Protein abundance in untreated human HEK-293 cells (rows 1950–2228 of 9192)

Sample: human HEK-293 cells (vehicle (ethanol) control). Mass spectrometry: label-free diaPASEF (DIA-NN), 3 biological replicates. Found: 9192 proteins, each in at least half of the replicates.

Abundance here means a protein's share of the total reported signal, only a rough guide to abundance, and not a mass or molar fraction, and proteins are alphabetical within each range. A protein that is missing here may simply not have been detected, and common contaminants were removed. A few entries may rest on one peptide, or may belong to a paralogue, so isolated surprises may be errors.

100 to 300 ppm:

| gene | accession |
| --- | --- |
| AAGAB | Q6PD74 |
| AAMDC | Q9H7C9 |
| ABR | Q12979 |
| ACO1 | P21399 |
| AFDN | P55196 |
| AGL | P35573 |
| AGPS | O00116 |
| ALKBH5 | Q6P6C2 |
| ANAPC5 | Q9UJX4 |
| ANAPC7 | Q9UJX3 |
| AP3M1 | Q9Y2T2 |
| APMAP | Q9HDC9 |
| APOO | Q9BUR5 |
| ARHGEF2 | Q92974 |
| ATL2 | Q8NHH9 |
| ATP5F1EP2 | Q5VTU8 |
| BAZ1A | Q9NRL2 |
| BET1 | O15155 |
| BRD3 | Q15059 |
| BRK1 | Q8WUW1 |
| BYSL | Q13895 |
| C1orf52 | Q8N6N3 |
| CAB39 | Q9Y376 |
| CAT | P04040 |
| CBS | P35520 |
| CCAR1 | Q8IX12 |
| CD151 | P48509 |
| CDC16 | Q13042 |
| CDC23 | Q9UJX2 |
| CDC34 | P49427 |
| CDC42BPB | Q9Y5S2 |
| CDKN2C | P42773 |
| CEP135 | Q66GS9 |
| CERS2 | Q96G23 |
| CNOT3 | O75175 |
| CPSF7 | Q8N684 |
| CSNK1A1 | P48729 |
| CSRP1 | P21291 |
| CSTF1 | Q05048 |
| CUL1 | Q13616 |
| CYP51A1 | Q16850 |
| DCTN1 | Q14203 |
| DCUN1D1 | Q96GG9 |
| DDX49 | Q9Y6V7 |
| DDX50 | Q9BQ39 |
| DDX56 | Q9NY93 |
| DHX57 | Q6P158 |
| DIMT1 | Q9UNQ2 |
| DSP | P15924 |
| EFHD2 | Q96C19 |
| ELMOD2 | Q8IZ81 |
| EML4 | Q9HC35 |
| FAF2 | Q96CS3 |
| FAM3C | Q92520 |
| FKBP8 | Q14318 |
| GATD1 | Q8NB37 |
| GET4 | Q7L5D6 |
| GINS2 | Q9Y248 |
| GINS3 | Q9BRX5 |
| GNL2 | Q13823 |
| GPD2 | P43304 |
| GPHN | Q9NQX3 |
| GPSM1 | Q86YR5 |
| GSK3A | P49840 |
| GTF2F1 | P35269 |
| GTF3C3 | Q9Y5Q9 |
| HIC2 | Q96JB3 |
| HMGN2 | P05204 |
| IDI1 | Q13907 |
| INA | Q16352 |
| IRGQ | Q8WZA9 |
| IWS1 | Q96ST2 |
| KDM4B | O94953 |
| LAMC1 | P11047 |
| LGALS1 | P09382 |
| LRRC40 | Q9H9A6 |
| LYPLA2 | O95372 |
| MAGED2 | Q9UNF1 |
| MCCC2 | Q9HCC0 |
| MEPCE | Q7L2J0 |
| MLEC | Q14165 |
| MPC2 | O95563 |
| MRPL17 | Q9NRX2 |
| MRPL27 | Q9P0M9 |
| MRPL30 | Q8TCC3 |
| MRPL35 | Q9NZE8 |
| MRPS10 | P82664 |
| MRPS16 | Q9Y3D3 |
| MRPS2 | Q9Y399 |
| MRPS21 | P82921 |
| MRPS25 | P82663 |
| MRPS7 | Q9Y2R9 |
| NAPA | P54920 |
| NCLN | Q969V3 |
| NDUFB3 | O43676 |
| NDUFB5 | O43674 |
| NDUFS4 | O43181 |
| NENF | Q9UMX5 |
| NIFK | Q9BYG3 |
| NKRF | O15226 |
| NSA2 | O95478 |
| NUP62 | P37198 |
| ODR4 | Q5SWX8 |
| OGT | O15294 |
| P4HA2 | O15460 |
| PARD6B | Q9BYG5 |
| PBDC1 | Q9BVG4 |
| PCYOX1 | Q9UHG3 |
| PDXDC1 | Q6P996 |
| PDXK | O00764 |
| PLAA | Q9Y263 |
| POLR2G | P62487 |
| POR | P16435 |
| PPIG | Q13427 |
| PPP1R2 | P41236 |
| PPP6R3 | Q5H9R7 |
| PRIM2 | P49643 |
| PRKAR1A | P10644 |
| PRKCI | P41743 |
| PTBP3 | O95758 |
| PTGR1 | Q14914 |
| PTRHD1 | Q6GMV3 |
| PUS7 | Q96PZ0 |
| QTRT1 | Q9BXR0 |
| RAB1A | P62820 |
| RAD21 | O60216 |
| RBM12B | Q8IXT5 |
| RBM17 | Q96I25 |
| RFK | Q969G6 |
| RLIG1 | Q8N999 |
| RNF40 | O75150 |
| RPF2 | Q9H7B2 |
| RPL39/RPL39P5 | P62891 |
| RRP12 | Q5JTH9 |
| RRP15 | Q9Y3B9 |
| SACM1L | Q9NTJ5 |
| SART3 | Q15020 |
| SCAF4 | O95104 |
| SH3GLB2 | Q9NR46 |
| SKIC8 | Q9GZS3 |
| SLC25A10 | Q9UBX3 |
| SLK | Q9H2G2 |
| SLMAP | Q14BN4 |
| SON | P18583 |
| SRRM1 | Q8IYB3 |
| SSNA1 | O43805 |
| STX12 | Q86Y82 |
| STX4 | Q12846 |
| SUCLG2 | Q96I99 |
| SUMF2 | Q8NBJ7 |
| SUPT6H | Q7KZ85 |
| TACO1 | Q9BSH4 |
| TARS2 | Q9BW92 |
| TBC1D15 | Q8TC07 |
| TBRG4 | Q969Z0 |
| TELO2 | Q9Y4R8 |
| TMEM167A | Q8TBQ9 |
| UBA5 | Q9GZZ9 |
| UBE2Z | Q9H832 |
| UBXN7 | O94888 |
| UQCR11 | O14957 |
| USP39 | Q53GS9 |
| VEZF1 | Q14119 |
| VPS4B | O75351 |
| YARS2 | Q9Y2Z4 |
| ZC3H11A | O75152 |
| ZMPSTE24 | O75844 |

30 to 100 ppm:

| gene | accession |
| --- | --- |
| ABCD3 | P28288 |
| ACACA | Q13085 |
| ACP2 | P11117 |
| ADD1 | P35611 |
| AK1 | P00568 |
| ARF6 | P62330 |
| ARFGAP2 | Q8N6H7 |
| ARL2 | P36404 |
| ARMC6 | Q6NXE6 |
| ATP6V1D | Q9Y5K8 |
| ATXN7L3B | Q96GX2 |
| BAK1 | Q16611 |
| BLM | P54132 |
| BLVRB | P30043 |
| CASK | O14936 |
| CDK6 | Q00534 |
| CFAP20 | Q9Y6A4 |
| CHMP5 | Q9NZZ3 |
| CKAP2 | Q8WWK9 |
| CKS2 | P33552 |
| COA4 | Q9NYJ1 |
| COA7 | Q96BR5 |
| CPPED1 | Q9BRF8 |
| CPSF2 | Q9P2I0 |
| CUL4A | Q13619 |
| DHX40 | Q8IX18 |
| DNAJC19 | Q96DA6 |
| DNAJC2 | Q99543 |
| EI24 | O14681 |
| EPB41 | P11171 |
| EXOSC2 | Q13868 |
| FAHD2A | Q96GK7 |
| FDFT1 | P37268 |
| FIS1 | Q9Y3D6 |
| FSD1 | Q9BTV5 |
| GFUS | Q13630 |
| GIPC1 | O14908 |
| GNB2 | P62879 |
| GOLGA2 | Q08379 |
| GPX4 | P36969 |
| GSN | P06396 |
| GTF2A1 | P52655 |
| GYS1 | P13807 |
| HBS1L | Q9Y450 |
| HELLS | Q9NRZ9 |
| HLTF | Q14527 |
| HMGA2 | P52926 |
| HTATSF1 | O43719 |
| IFIT5 | Q13325 |
| IPO11 | Q9UI26 |
| KIF22 | Q14807 |
| KPNA1 | P52294 |
| MBNL1 | Q9NR56 |
| METAP1 | P53582 |
| MFN1 | Q8IWA4 |
| MINPP1 | Q9UNW1 |
| MMS19 | Q96T76 |
| MPG | P29372 |
| MRPL37 | Q9BZE1 |
| MRPL40 | Q9NQ50 |
| MRPL45 | Q9BRJ2 |
| MT-ATP6 | P00846 |
| MTPAP | Q9NVV4 |
| MYDGF | Q969H8 |
| NDUFA2 | O43678 |
| NDUFAF4 | Q9P032 |
| NFYC | Q13952 |
| NLE1 | Q9NVX2 |
| NME3 | Q13232 |
| NT5DC2 | Q9H857 |
| NUP153 | P49790 |
| OPA1 | O60313 |
| PALS2 | Q9NZW5 |
| PCID2 | Q5JVF3 |
| PDE12 | Q6L8Q7 |
| PELO | Q9BRX2 |
| PGP | A6NDG6 |
| PMM2 | O15305 |
| PMVK | Q15126 |
| POLR1A | O95602 |
| POLR1G | O15446 |
| PPM1F | P49593 |
| PSMD5 | Q16401 |
| PTRH2 | Q9Y3E5 |
| PWP1 | Q13610 |
| RAB4A | P20338 |
| RBM42 | Q9BTD8 |
| RMDN3 | Q96TC7 |
| ROCK2 | O75116 |
| SCARB2 | Q14108 |
| SEC16A | O15027 |
| SGPL1 | O95470 |
| SH3GLB1 | Q9Y371 |
| SLC25A12 | O75746 |
| SPTLC1 | O15269 |
| STAM | Q92783 |
| TBL2 | Q9Y4P3 |
| TEX10 | Q9NXF1 |
| THOC2 | Q8NI27 |
| TLE3 | Q04726 |
| TMEM43 | Q9BTV4 |
| TTC4 | O95801 |
| TUT4 | Q5TAX3 |
| UBR4 | Q5T4S7 |
| USP24 | Q9UPU5 |
| VPS25 | Q9BRG1 |
| VPS28 | Q9UK41 |
| VPS33A | Q96AX1 |
| WDR46 | O15213 |
| WDR75 | Q8IWA0 |
| YEATS4 | O95619 |
| ZNF428 | Q96B54 |